## Isoform of A0A5F5PQI1, Double C2 domain gamma (DOC2G), Equus caballus

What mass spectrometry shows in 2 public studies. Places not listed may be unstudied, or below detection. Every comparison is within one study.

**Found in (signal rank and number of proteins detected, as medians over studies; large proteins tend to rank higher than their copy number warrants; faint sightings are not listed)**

• left atrium — rank 1200 of 2800 (2 studies, 950 to 1400)
• right atrium — rank 1300 of 3000 (1 study)
• left ventricle — rank 1500 of 2700 (1 study)